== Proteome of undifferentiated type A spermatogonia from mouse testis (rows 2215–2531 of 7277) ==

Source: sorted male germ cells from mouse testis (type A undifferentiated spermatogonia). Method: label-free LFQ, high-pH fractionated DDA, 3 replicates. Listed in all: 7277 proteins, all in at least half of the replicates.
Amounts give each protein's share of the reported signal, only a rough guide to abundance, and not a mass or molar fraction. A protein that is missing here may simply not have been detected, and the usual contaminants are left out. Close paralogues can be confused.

2215. Picalm (Phosphatidylinositol-binding clathrin assembly protein) [Q7M6Y3]; 61 ppm
2216. Pole (DNA polymerase epsilon catalytic subunit A) [Q9WVF7]; 61 ppm
2217. Seh1l (Nucleoporin SEH1) [Q8R2U0]; 61 ppm
2218. Slmap (Sarcolemmal membrane-associated protein) [Q3URD3]; 60 ppm
2219. Frg1 (Protein FRG1) [P97376]; 60 ppm
2220. Ddb2 (DNA damage-binding protein 2) [Q99J79]; 60 ppm
2221. Gpkow (G-patch domain and KOW motifs-containing protein) [Q56A08]; 60 ppm
2222. Ppp4r2 (Serine/threonine-protein phosphatase 4 regulatory subunit 2) [Q0VGB7]; 60 ppm
2223. Dbn1 (Drebrin) [Q9QXS6]; 60 ppm
2224. Rab9a (Ras-related protein Rab-9A) [Q9R0M6]; 60 ppm
2225. Polr3c (DNA-directed RNA polymerase III subunit RPC3) [Q9D483]; 60 ppm
2226. Casp2 (Caspase-2) [P29594]; 60 ppm
2227. Ddah1 (N(G),N(G)-dimethylarginine dimethylaminohydrolase 1) [Q9CWS0]; 60 ppm
2228. Hook1 (Protein Hook homolog 1) [Q8BIL5]; 60 ppm
2229. Clasp1 (CLIP-associating protein 1) [Q80TV8]; 60 ppm
2230. Qrich1 (Transcriptional regulator QRICH1) [Q3UA37]; 60 ppm
2231. Virma (Protein virilizer homolog) [A2AIV2]; 60 ppm
2232. Atg16l1 (Autophagy-related protein 16-1) [Q8C0J2]; 60 ppm
2233. Cenpe (Centromere-associated protein E) [Q6RT24]; 60 ppm
2234. Rcbtb2 (RCC1 and BTB domain-containing protein 2) [Q99LJ7]; 60 ppm
2235. Lsm12 (Protein LSM12) [Q9D0R8]; 60 ppm
2236. Arhgap17 (Rho GTPase-activating protein 17) [Q3UIA2]; 60 ppm
2237. Bud31 (Protein BUD31 homolog) [Q6PGH1]; 60 ppm
2238. Epn2 (Epsin-2) [Q8CHU3]; 60 ppm
2239. Ppfibp2 (Liprin-beta-2) [O35711]; 60 ppm
2240. Zyg11b (Protein zyg-11 homolog B) [Q3UFS0]; 59 ppm
2241. Txnl4a (Thioredoxin-like protein 4A) [P83877]; 59 ppm
2242. Rab5b (Ras-related protein Rab-5B) [P61021]; 59 ppm
2243. Vps26b (Vacuolar protein sorting-associated protein 26B) [Q8C0E2]; 59 ppm
2244. Armt1 (Damage-control phosphatase ARMT1) [A6H630]; 59 ppm
2245. Ap3d1 (AP-3 complex subunit delta-1) [O54774]; 59 ppm
2246. Appl1 (DCC-interacting protein 13-alpha) [Q8K3H0]; 59 ppm
2247. Bax (Apoptosis regulator BAX) [Q07813]; 59 ppm
2248. Rad18 (E3 ubiquitin-protein ligase RAD18) [Q9QXK2]; 59 ppm
2249. Rprd1b (Regulation of nuclear pre-mRNA domain-containing protein 1B) [Q9CSU0]; 59 ppm
2250. Reps1 (RalBP1-associated Eps domain-containing protein 1) [O54916]; 59 ppm
2251. Ndufa3 (NADH dehydrogenase [ubiquinone] 1 alpha subcomplex subunit 3) [Q9CQ91]; 59 ppm
2252. Lars2 (Probable leucine--tRNA ligase, mitochondrial) [Q8VDC0]; 59 ppm
2253. Ankle2 (Ankyrin repeat and LEM domain-containing protein 2) [Q6P1H6]; 59 ppm
2254. Phldb1 (Pleckstrin homology-like domain family B member 1) [Q6PDH0]; 59 ppm
2255. Rex1bd (Required for excision 1-B domain-containing protein) [Q9CYZ6]; 59 ppm
2256. Fignl1 (Fidgetin-like protein 1) [Q8BPY9]; 59 ppm
2257. Mfap1b/Mfap1a (Microfibrillar-associated protein 1B) [C0HKD9]; 59 ppm
2258. Ubxn4 (UBX domain-containing protein 4) [Q8VCH8]; 59 ppm
2259. Bclaf3 (BCLAF1 and THRAP3 family member 3) [A2AG58]; 59 ppm
2260. Ppp6c (Serine/threonine-protein phosphatase 6 catalytic subunit) [Q9CQR6]; 59 ppm
2261. Smyd4 (Protein-lysine N-methyltransferase SMYD4) [Q8BTK5]; 59 ppm
2262. Sptlc2 (Serine palmitoyltransferase 2) [P97363]; 59 ppm
2263. Rbm46 (Probable RNA-binding protein 46) [P86049]; 59 ppm
2264. Cdk5rap3 (CDK5 regulatory subunit-associated protein 3) [Q99LM2]; 59 ppm
2265. Pold3 (DNA polymerase delta subunit 3) [Q9EQ28]; 58 ppm
2266. Exosc7 (Exosome complex exonuclease RRP42) [Q9D0M0]; 58 ppm
2267. Memo1 (Protein MEMO1) [Q91VH6]; 58 ppm
2268. Slirp (SRA stem-loop-interacting RNA-binding protein, mitochondrial) [Q9D8T7]; 58 ppm
2269. Pepd (Xaa-Pro dipeptidase) [Q11136]; 58 ppm
2270. Gsk3b (Glycogen synthase kinase-3 beta) [Q9WV60]; 58 ppm
2271. Dmap1 (DNA methyltransferase 1-associated protein 1) [Q9JI44]; 58 ppm
2272. Vps16 (Vacuolar protein sorting-associated protein 16 homolog) [Q920Q4]; 58 ppm
2273. Dnd1 (Dead end protein homolog 1) [Q6VY05]; 58 ppm
2274. Ccdc88c (Protein Daple) [Q6VGS5]; 58 ppm
2275. Pin4 (Peptidyl-prolyl cis-trans isomerase NIMA-interacting 4) [Q9CWW6]; 58 ppm
2276. Fancd2 (Fanconi anemia group D2 protein homolog) [Q80V62]; 58 ppm
2277. Usp8 (Ubiquitin carboxyl-terminal hydrolase 8) [Q80U87]; 58 ppm
2278. Rnaseh2c (Ribonuclease H2 subunit C) [Q9CQ18]; 58 ppm
2279. Atp5if1 (ATPase inhibitor, mitochondrial) [O35143]; 58 ppm
2280. Nip7 (60S ribosome subunit biogenesis protein NIP7 homolog) [Q9CXK8]; 58 ppm
2281. Dr1 (Protein Dr1) [Q91WV0]; 57 ppm
2282. Atp13a1 (Endoplasmic reticulum transmembrane helix translocase) [Q9EPE9]; 57 ppm
2283. Jmjd6 (Bifunctional arginine demethylase and lysyl-hydroxylase JMJD6) [Q9ERI5]; 57 ppm
2284. Dad1 (Dolichyl-diphosphooligosaccharide--protein glycosyltransferase subunit DAD1) [P61804]; 57 ppm
2285. Haus4 (HAUS augmin-like complex subunit 4) [Q8BFT2]; 57 ppm
2286. Tsg101 (Tumor susceptibility gene 101 protein) [Q61187]; 57 ppm
2287. Dctn4 (Dynactin subunit 4) [Q8CBY8]; 57 ppm
2288. Tuba4a (Tubulin alpha-4A chain) [P68368]; 57 ppm
2289. Spag7 (Sperm-associated antigen 7) [Q7TNE3]; 57 ppm
2290. Ranbp9 (Ran-binding protein 9) [P69566]; 57 ppm
2291. Ttc38 (Tetratricopeptide repeat protein 38) [A3KMP2]; 57 ppm
2292. Nop53 (Ribosome biogenesis protein NOP53) [Q8BK35]; 57 ppm
2293. Aplf (Aprataxin and PNK-like factor) [Q9D842]; 57 ppm
2294. Kdm1b (Lysine-specific histone demethylase 1B) [Q8CIG3]; 57 ppm
2295. Ube2g1 (Ubiquitin-conjugating enzyme E2 G1) [P62254]; 57 ppm
2296. Ndufb8 (NADH dehydrogenase [ubiquinone] 1 beta subcomplex subunit 8, mitochondrial) [Q9D6J5]; 57 ppm
2297. Asf1a (Histone chaperone ASF1A) [Q9CQE6]; 57 ppm
2298. Lpp (Lipoma-preferred partner homolog) [Q8BFW7]; 57 ppm
2299. Efhd2 (EF-hand domain-containing protein D2) [Q9D8Y0]; 57 ppm
2300. Slc12a7 (Solute carrier family 12 member 7) [Q9WVL3]; 57 ppm
2301. Nlrp4f (NACHT, LRR and PYD domains-containing protein 4F) [Q66X05]; 57 ppm
2302. Larp4 (La-related protein 4) [Q8BWW4]; 57 ppm
2303. Scamp3 (Secretory carrier-associated membrane protein 3) [O35609]; 57 ppm
2304. Coasy (Bifunctional coenzyme A synthase) [Q9DBL7]; 57 ppm
2305. Leo1 (RNA polymerase-associated protein LEO1) [Q5XJE5]; 57 ppm
2306. Drosha (Ribonuclease 3) [Q5HZJ0]; 57 ppm
2307. Jarid2 (Protein Jumonji) [Q62315]; 57 ppm
2308. Dcp1a (mRNA-decapping enzyme 1A) [Q91YD3]; 57 ppm
2309. Mcm3ap (Germinal-center associated nuclear protein) [Q9WUU9]; 57 ppm
2310. IntS13 (Integrator complex subunit 13) [Q8QZV7]; 56 ppm
2311. Ndc80 (Kinetochore protein NDC80 homolog) [Q9D0F1]; 56 ppm
2312. Diablo (Diablo IAP-binding mitochondrial protein) [Q9JIQ3]; 56 ppm
2313. Dmxl2 (DmX-like protein 2) [Q8BPN8]; 56 ppm
2314. Map7d2 (MAP7 domain-containing protein 2) [A2AG50]; 56 ppm
2315. Nelfcd (Negative elongation factor D) [Q922L6]; 56 ppm
2316. Tmod3 (Tropomodulin-3) [Q9JHJ0]; 56 ppm
2317. Pdha2 (Pyruvate dehydrogenase E1 component subunit alpha, testis-specific form, mitochondrial) [P35487]; 56 ppm
2318. Iqcb1 (IQ calmodulin-binding motif-containing protein 1) [Q8BP00]; 56 ppm
2319. Cert1 (Ceramide transfer protein) [Q9EQG9]; 56 ppm
2320. Wdr26 (WD repeat-containing protein 26) [Q8C6G8]; 56 ppm
2321. Arglu1 (Arginine and glutamate-rich protein 1) [Q3UL36]; 56 ppm
2322. Mnat1 (CDK-activating kinase assembly factor MAT1) [P51949]; 56 ppm
2323. Cdc16 (Cell division cycle protein 16 homolog) [Q8R349]; 56 ppm
2324. Nmt1 (Glycylpeptide N-tetradecanoyltransferase 1) [O70310]; 56 ppm
2325. Pnma5 (Paraneoplastic antigen-like protein 5) [Q5DTT8]; 56 ppm
2326. Mad1l1 (Mitotic spindle assembly checkpoint protein MAD1) [Q9WTX8]; 56 ppm
2327. Snrpf (Small nuclear ribonucleoprotein F) [P62307]; 56 ppm
2328. Qki (KH domain-containing RNA-binding protein QKI) [Q9QYS9]; 56 ppm
2329. Xlr5c (X-linked lymphocyte-regulated protein 5C) [Q9JJR2]; 56 ppm
2330. Surf6 (Surfeit locus protein 6) [P70279]; 56 ppm
2331. Slc25a1 (Tricarboxylate transport protein, mitochondrial) [Q8JZU2]; 56 ppm
2332. Sdcbp (Syntenin-1) [O08992]; 56 ppm
2333. Git2 (ARF GTPase-activating protein GIT2) [Q9JLQ2]; 56 ppm
2334. Fkbp8 (Peptidyl-prolyl cis-trans isomerase FKBP8) [O35465]; 56 ppm
2335. Pphln1 (Periphilin-1) [Q8K2H1]; 56 ppm
2336. Rnpep (Aminopeptidase B) [Q8VCT3]; 56 ppm
2337. Unc119b (Protein unc-119 homolog B) [Q8C4B4]; 56 ppm
2338. Nol9 (Polynucleotide 5'-hydroxyl-kinase NOL9) [Q3TZX8]; 55 ppm
2339. Haus1 (HAUS augmin-like complex subunit 1) [Q8BHX1]; 55 ppm
2340. Osgep (tRNA N6-adenosine threonylcarbamoyltransferase) [Q8BWU5]; 55 ppm
2341. Rrp7a (Ribosomal RNA-processing protein 7 homolog A) [Q9D1C9]; 55 ppm
2342. Mlec (Malectin) [Q6ZQI3]; 55 ppm
2343. Stx5 (Syntaxin-5) [Q8K1E0]; 55 ppm
2344. Dhx40 (Probable ATP-dependent RNA helicase DHX40) [Q6PE54]; 55 ppm
2345. Ndufb4 (NADH dehydrogenase [ubiquinone] 1 beta subcomplex subunit 4) [Q9CQC7]; 55 ppm
2346. Impa1 (Inositol monophosphatase 1) [O55023]; 55 ppm
2347. Arfgef2 (Brefeldin A-inhibited guanine nucleotide-exchange protein 2) [A2A5R2]; 55 ppm
2348. Tars2 (Threonine--tRNA ligase, mitochondrial) [Q3UQ84]; 55 ppm
2349. Pkp4 (Plakophilin-4) [Q68FH0]; 55 ppm
2350. Gtf2h2 (General transcription factor IIH subunit 2) [Q9JIB4]; 55 ppm
2351. Calcoco1 (Calcium-binding and coiled-coil domain-containing protein 1) [Q8CGU1]; 55 ppm
2352. Ndufs4 (NADH dehydrogenase [ubiquinone] iron-sulfur protein 4, mitochondrial) [Q9CXZ1]; 55 ppm
2353. Zc3hc1 (Zinc finger C3HC-type protein 1) [Q80YV2]; 55 ppm
2354. Aldh1b1 (Aldehyde dehydrogenase X, mitochondrial) [Q9CZS1]; 55 ppm
2355. Gns (N-acetylglucosamine-6-sulfatase) [Q8BFR4]; 55 ppm
2356. Cep43 (Centrosomal protein 43) [Q66JX5]; 55 ppm
2357. Fech (Ferrochelatase, mitochondrial) [P22315]; 55 ppm
2358. Gtf2h1 (General transcription factor IIH subunit 1) [Q9DBA9]; 55 ppm
2359. Adnp (Activity-dependent neuroprotector homeobox protein) [Q9Z103]; 55 ppm
2360. Pck2 (Phosphoenolpyruvate carboxykinase [GTP], mitochondrial) [Q8BH04]; 55 ppm
2361. Gtf2h4 (General transcription factor IIH subunit 4) [O70422]; 55 ppm
2362. Dnaaf10 (Dynein axonemal assembly factor 10) [Q8BGF3]; 55 ppm
2363. Atl3 (Atlastin-3) [Q91YH5]; 55 ppm
2364. Mta3 (Metastasis-associated protein MTA3) [Q924K8]; 55 ppm
2365. Mettl13 (eEF1A lysine and N-terminal methyltransferase) [Q91YR5]; 55 ppm
2366. Mccc1 (Methylcrotonoyl-CoA carboxylase subunit alpha, mitochondrial) [Q99MR8]; 55 ppm
2367. Brk1 (Protein BRICK1) [Q91VR8]; 54 ppm
2368. Ufm1 (Ubiquitin-fold modifier 1) [P61961]; 54 ppm
2369. Nnt (NAD(P) transhydrogenase, mitochondrial) [Q61941]; 54 ppm
2370. Gmppb (Mannose-1-phosphate guanylyltransferase catalytic subunit beta) [Q8BTZ7]; 54 ppm
2371. Ift140 (Intraflagellar transport protein 140 homolog) [E9PY46]; 54 ppm
2372. Unc45a (Protein unc-45 homolog A) [Q99KD5]; 54 ppm
2373. Maged1 (Melanoma-associated antigen D1) [Q9QYH6]; 54 ppm
2374. Dnajc11 (DnaJ homolog subfamily C member 11) [Q5U458]; 54 ppm
2375. Supt4h1b/Supt4h1a (Transcription elongation factor SPT4-B) [Q9Z199]; 54 ppm
2376. Ralgps2 (Ras-specific guanine nucleotide-releasing factor RalGPS2) [Q9ERD6]; 54 ppm
2377. Cnot2 (CCR4-NOT transcription complex subunit 2) [Q8C5L3]; 54 ppm
2378. Sun1 (SUN domain-containing protein 1) [Q9D666]; 54 ppm
2379. Pals2 (Protein PALS2) [Q9JLB0]; 54 ppm
2380. Ofd1 (Centriole and centriolar satellite protein OFD1) [Q80Z25]; 54 ppm
2381. Nfs1 (Cysteine desulfurase) [Q9Z1J3]; 54 ppm
2382. Nsdhl (Sterol-4-alpha-carboxylate 3-dehydrogenase, decarboxylating) [Q9R1J0]; 54 ppm
2383. Mrps30 (Large ribosomal subunit protein mL65) [Q9D0G0]; 54 ppm
2384. Ndufa2 (NADH dehydrogenase [ubiquinone] 1 alpha subcomplex subunit 2) [Q9CQ75]; 54 ppm
2385. Diaph1 (Protein diaphanous homolog 1) [O08808]; 54 ppm
2386. Mrpl24 (Large ribosomal subunit protein uL24m) [Q9CQ06]; 54 ppm
2387. Polr1b (DNA-directed RNA polymerase I subunit RPA2) [P70700]; 54 ppm
2388. Zmym2 (Zinc finger MYM-type protein 2) [Q9CU65]; 54 ppm
2389. Snap29 (Synaptosomal-associated protein 29) [Q9ERB0]; 54 ppm
2390. Ralgapb (Ral GTPase-activating protein subunit beta) [Q8BQZ4]; 54 ppm
2391. Mri1 (Methylthioribose-1-phosphate isomerase) [Q9CQT1]; 54 ppm
2392. Orc3 (Origin recognition complex subunit 3) [Q9JK30]; 54 ppm
2393. Arvcf (Splicing regulator ARVCF) [P98203]; 54 ppm
2394. Alg2 (Alpha-1,3/1,6-mannosyltransferase ALG2) [Q9DBE8]; 54 ppm
2395. Prkar2b (cAMP-dependent protein kinase type II-beta regulatory subunit) [P31324]; 53 ppm
2396. Atrx (Transcriptional regulator ATRX) [Q61687]; 53 ppm
2397. Hook3 (Protein Hook homolog 3) [Q8BUK6]; 53 ppm
2398. Rpap1 (RNA polymerase II-associated protein 1) [Q80TE0]; 53 ppm
2399. Arhgap29 (Rho GTPase-activating protein 29) [Q8CGF1]; 53 ppm
2400. Thoc3 (THO complex subunit 3) [Q8VE80]; 53 ppm
2401. Oard1 (ADP-ribose glycohydrolase OARD1) [Q8R5F3]; 53 ppm
2402. Ascc3 (Activating signal cointegrator 1 complex subunit 3) [E9PZJ8]; 53 ppm
2403. Cep170 (Centrosomal protein of 170 kDa) [Q6A065]; 53 ppm
2404. Prxl2a (Peroxiredoxin-like 2A) [Q9CYH2]; 53 ppm
2405. Dlg1 (Disks large homolog 1) [Q811D0]; 53 ppm
2406. Dock1 (Dedicator of cytokinesis protein 1) [Q8BUR4]; 53 ppm
2407. Eif4g3 (Eukaryotic translation initiation factor 4 gamma 3) [Q80XI3]; 53 ppm
2408. Dnajb6 (DnaJ homolog subfamily B member 6) [O54946]; 53 ppm
2409. Acot2 (Acyl-coenzyme A thioesterase 2, mitochondrial) [Q9QYR9]; 53 ppm
2410. Maoa (Amine oxidase [flavin-containing] A) [Q64133]; 53 ppm
2411. Fbxo22 (F-box only protein 22) [Q78JE5]; 53 ppm
2412. Tigar (Fructose-2,6-bisphosphatase TIGAR) [Q8BZA9]; 53 ppm
2413. Naa25 (N-alpha-acetyltransferase 25, NatB auxiliary subunit) [Q8BWZ3]; 53 ppm
2414. Stk38 (Serine/threonine-protein kinase 38) [Q91VJ4]; 53 ppm
2415. Fnta (Protein farnesyltransferase/geranylgeranyltransferase type-1 subunit alpha) [Q61239]; 53 ppm
2416. Plekhg5 (Pleckstrin homology domain-containing family G member 5) [Q66T02]; 53 ppm
2417. Serpinb1a (Leukocyte elastase inhibitor A) [Q9D154]; 53 ppm
2418. Aaas (Aladin) [P58742]; 53 ppm
2419. Cks2 (Cyclin-dependent kinases regulatory subunit 2) [P56390]; 53 ppm
2420. Trappc3 (Trafficking protein particle complex subunit 3) [O55013]; 53 ppm
2421. F13a1 (Coagulation factor XIII A chain) [Q8BH61]; 52 ppm
2422. Nipsnap2 (Protein NipSnap homolog 2) [O55126]; 52 ppm
2423. Nucks1 (Nuclear ubiquitous casein and cyclin-dependent kinase substrate 1) [Q80XU3]; 52 ppm
2424. Ppa2 (Inorganic pyrophosphatase 2, mitochondrial) [Q91VM9]; 52 ppm
2425. Smarcad1 (SWI/SNF-related matrix-associated actin-dependent regulator of chromatin subfamily A containing DEAD/H box 1) [Q04692]; 52 ppm
2426. Fyttd1 (UAP56-interacting factor) [Q91Z49]; 52 ppm
2427. Impdh1 (Inosine-5'-monophosphate dehydrogenase 1) [P50096]; 52 ppm
2428. Cdc42bpb (Serine/threonine-protein kinase MRCK beta) [Q7TT50]; 52 ppm
2429. Abr (Active breakpoint cluster region-related protein) [Q5SSL4]; 52 ppm
2430. Pdxk (Pyridoxal kinase) [Q8K183]; 52 ppm
2431. Nt5c3b (7-methylguanosine phosphate-specific 5'-nucleotidase) [Q3UFY7]; 52 ppm
2432. Ncln (BOS complex subunit NCLN) [Q8VCM8]; 52 ppm
2433. Ncapg2 (Condensin-2 complex subunit G2) [Q6DFV1]; 52 ppm
2434. Ncdn (Neurochondrin) [Q9Z0E0]; 52 ppm
2435. Noc2l (Nucleolar complex protein 2 homolog) [Q9WV70]; 52 ppm
2436. Aacs (Acetoacetyl-CoA synthetase) [Q9D2R0]; 52 ppm
2437. Flot2 (Flotillin-2) [Q60634]; 52 ppm
2438. Pdia5 (Protein disulfide-isomerase A5) [Q921X9]; 52 ppm
2439. Tom1 (Target of Myb1 membrane trafficking protein) [O88746]; 52 ppm
2440. Ddhd2 (Triacylglycerol hydrolase DDHD2) [Q80Y98]; 52 ppm
2441. Plod1 (Procollagen-lysine,2-oxoglutarate 5-dioxygenase 1) [Q9R0E2]; 52 ppm
2442. Mrpl45 (Large ribosomal subunit protein mL45) [Q9D0Q7]; 52 ppm
2443. Prp4k (Serine/threonine-protein kinase PRP4 homolog) [Q61136]; 52 ppm
2444. Chd8 (Chromodomain-helicase-DNA-binding protein 8) [Q09XV5]; 52 ppm
2445. Cwc22 (Pre-mRNA-splicing factor CWC22 homolog) [Q8C5N3]; 52 ppm
2446. Heatr3 (HEAT repeat-containing protein 3) [Q8BQM4]; 52 ppm
2447. Mios (GATOR2 complex protein MIOS) [Q8VE19]; 52 ppm
2448. Cisd2 (CDGSH iron-sulfur domain-containing protein 2) [Q9CQB5]; 52 ppm
2449. Gnai3 (Guanine nucleotide-binding protein G(i) subunit alpha-3) [Q9DC51]; 51 ppm
2450. Asph (Aspartyl/asparaginyl beta-hydroxylase) [Q8BSY0]; 51 ppm
2451. Atg5 (Autophagy protein 5) [Q99J83]; 51 ppm
2452. Strn4 (Striatin-4) [P58404]; 51 ppm
2453. Tdp1 (Tyrosyl-DNA phosphodiesterase 1) [Q8BJ37]; 51 ppm
2454. Coa7 (Cytochrome c oxidase assembly factor 7) [Q921H9]; 51 ppm
2455. Fkbp15 (FK506-binding protein 15) [Q6P9Q6]; 51 ppm
2456. Lamtor1 (Ragulator complex protein LAMTOR1) [Q9CQ22]; 51 ppm
2457. Cnn2 (Calponin-2) [Q08093]; 51 ppm
2458. Apmap (Adipocyte plasma membrane-associated protein) [Q9D7N9]; 51 ppm
2459. Ttn (Titin) [A2ASS6]; 51 ppm
2460. Gfm1 (Elongation factor G, mitochondrial) [Q8K0D5]; 51 ppm
2461. Wdr6 (tRNA (34-2'-O)-methyltransferase regulator WDR6) [Q99ME2]; 51 ppm
2462. Nckap1 (Nck-associated protein 1) [P28660]; 51 ppm
2463. Utp11 (Probable U3 small nucleolar RNA-associated protein 11) [Q9CZJ1]; 51 ppm
2464. Polr1d (DNA-directed RNA polymerases I and III subunit RPAC2) [P97304]; 51 ppm
2465. Nol7 (U3 small nucleolar RNA-associated protein NOL7) [Q9D7Z3]; 51 ppm
2466. Ssu72 (RNA polymerase II subunit A C-terminal domain phosphatase SSU72) [Q9CY97]; 51 ppm
2467. Cdk9 (Cyclin-dependent kinase 9) [Q99J95]; 51 ppm
2468. Nrk (Nik-related protein kinase) [Q9R0G8]; 51 ppm
2469. Mx1 (Interferon-induced GTP-binding protein Mx1) [P09922]; 51 ppm
2470. Aldh4a1 (Delta-1-pyrroline-5-carboxylate dehydrogenase, mitochondrial) [Q8CHT0]; 51 ppm
2471. Gsk3a (Glycogen synthase kinase-3 alpha) [Q2NL51]; 51 ppm
2472. Srp9 (Signal recognition particle 9 kDa protein) [P49962]; 51 ppm
2473. Cwc15 (Spliceosome-associated protein CWC15 homolog) [Q9JHS9]; 51 ppm
2474. Racgap1 (Rac GTPase-activating protein 1) [Q9WVM1]; 51 ppm
2475. Arhgap10 (Rho GTPase-activating protein 10) [Q6Y5D8]; 51 ppm
2476. Prkcd (Protein kinase C delta type) [P28867]; 51 ppm
2477. Ilk (Scaffold protein ILK) [O55222]; 51 ppm
2478. Ezh2 (Histone-lysine N-methyltransferase EZH2) [Q61188]; 51 ppm
2479. Ube3a (Ubiquitin-protein ligase E3A) [O08759]; 50 ppm
2480. Atxn2 (Ataxin-2) [O70305]; 50 ppm
2481. Ptma (Prothymosin alpha) [P26350]; 50 ppm
2482. Tmem87a (Transmembrane protein 87A) [Q8BXN9]; 50 ppm
2483. Nudcd3 (NudC domain-containing protein 3) [Q8R1N4]; 50 ppm
2484. Orc2 (Origin recognition complex subunit 2) [Q60862]; 50 ppm
2485. Kctd12 (BTB/POZ domain-containing protein KCTD12) [Q6WVG3]; 50 ppm
2486. Pls1 (Plastin-1) [Q3V0K9]; 50 ppm
2487. Mak16 (Protein MAK16 homolog) [Q8BGS0]; 50 ppm
2488. Stag2 (Cohesin subunit SA-2) [O35638]; 50 ppm
2489. Efl1 (Elongation factor-like GTPase 1) [Q8C0D5]; 50 ppm
2490. Brms1l (Breast cancer metastasis-suppressor 1-like protein) [Q3U1T3]; 50 ppm
2491. Ccdc22 (Coiled-coil domain-containing protein 22) [Q9JIG7]; 50 ppm
2492. Pdpr (Pyruvate dehydrogenase phosphatase regulatory subunit, mitochondrial) [Q7TSQ8]; 50 ppm
2493. Golm2 (Protein GOLM2) [Q6P2L7]; 50 ppm
2494. Mpdz (Multiple PDZ domain protein) [Q8VBX6]; 50 ppm
2495. Lancl2 (LanC-like protein 2) [Q9JJK2]; 50 ppm
2496. Prrc2b (Protein PRRC2B) [Q7TPM1]; 50 ppm
2497. Dock9 (Dedicator of cytokinesis protein 9) [Q8BIK4]; 50 ppm
2498. Chek1 (Serine/threonine-protein kinase Chk1) [O35280]; 50 ppm
2499. Kdm2a (Lysine-specific demethylase 2A) [P59997]; 50 ppm
2500. Tiprl (TIP41-like protein) [Q8BH58]; 50 ppm
2501. Map1b (Microtubule-associated protein 1B) [P14873]; 50 ppm
2502. Tollip (Toll-interacting protein) [Q9QZ06]; 50 ppm
2503. Cnot10 (CCR4-NOT transcription complex subunit 10) [Q8BH15]; 50 ppm
2504. Kif1c (Kinesin-like protein KIF1C) [O35071]; 50 ppm
2505. Eif2d (Eukaryotic translation initiation factor 2D) [Q61211]; 50 ppm
2506. Dctpp1 (dCTP pyrophosphatase 1) [Q9QY93]; 50 ppm
2507. Sil1 (Nucleotide exchange factor SIL1) [Q9EPK6]; 50 ppm
2508. Vps13a (Intermembrane lipid transfer protein VPS13A) [Q5H8C4]; 49 ppm
2509. Abcd3 (ATP-binding cassette sub-family D member 3) [P55096]; 49 ppm
2510. Rnaset2b/Rnaset2a (Ribonuclease T2-B) [C0HKG6]; 49 ppm
2511. Gpr108 (Protein GPR108) [Q91WD0]; 49 ppm
2512. Rheb (GTP-binding protein Rheb) [Q921J2]; 49 ppm
2513. Tmtc3 (Protein O-mannosyl-transferase TMTC3) [Q8BRH0]; 49 ppm
2514. Adpgk (ADP-dependent glucokinase) [Q8VDL4]; 49 ppm
2515. Mrpl19 (Large ribosomal subunit protein bL19m) [Q9D338]; 49 ppm
2516. Nt5c3a (Cytosolic 5'-nucleotidase 3A) [Q9D020]; 49 ppm
2517. Aarsd1 (Alanyl-tRNA editing protein Aarsd1) [Q3THG9]; 49 ppm
2518. Smad2 (Mothers against decapentaplegic homolog 2) [Q62432]; 49 ppm
2519. Casp7 (Caspase-7) [P97864]; 49 ppm
2520. Exd2 (Exonuclease 3'-5' domain-containing protein 2) [Q8VEG4]; 49 ppm
2521. Aoc3 (Amine oxidase [copper-containing] 3) [O70423]; 49 ppm
2522. Sirt1 (NAD-dependent protein deacetylase sirtuin-1) [Q923E4]; 49 ppm
2523. Mael (Protein maelstrom homolog) [Q8BVN9]; 49 ppm
2524. Cenpc (Centromere protein C) [P49452]; 49 ppm
2525. Akap1 (A-kinase anchor protein 1, mitochondrial) [O08715]; 49 ppm
2526. Gpx7 (Glutathione peroxidase 7) [Q99LJ6]; 49 ppm
2527. Top3b (DNA topoisomerase 3-beta-1) [Q9Z321]; 49 ppm
2528. Pqbp1 (Polyglutamine-binding protein 1) [Q91VJ5]; 49 ppm
2529. Timm8b (Mitochondrial import inner membrane translocase subunit Tim8 B) [P62077]; 49 ppm
2530. Sec62 (Translocation protein SEC62) [Q8BU14]; 49 ppm
2531. Nol10 (Nucleolar protein 10) [Q5RJG1]; 48 ppm